**Arabidopsis thaliana At1g48840, Heat-inducible transcription repressor (DUF639)**

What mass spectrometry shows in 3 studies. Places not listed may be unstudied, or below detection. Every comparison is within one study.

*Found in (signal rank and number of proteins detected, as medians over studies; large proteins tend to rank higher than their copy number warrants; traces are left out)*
• seed — #3100 of 7800 (1 study)

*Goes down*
• Cvi-0 vs Col-0, freshly harvested seeds, monosomal fraction — seeds of Arabidopsis thaliana accession Cvi-0 vs seeds of Arabidopsis thaliana accession Col-0 — quantified only in Col FH mono (n=3)

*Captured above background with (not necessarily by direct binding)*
• PNET1-TurboID pull-down vs wild type — streptavidin pull-downs of biotinylated proteins from 4-day-old Arabidopsis thaliana seedlings — quantified only in PNET1-TurboID (n=2)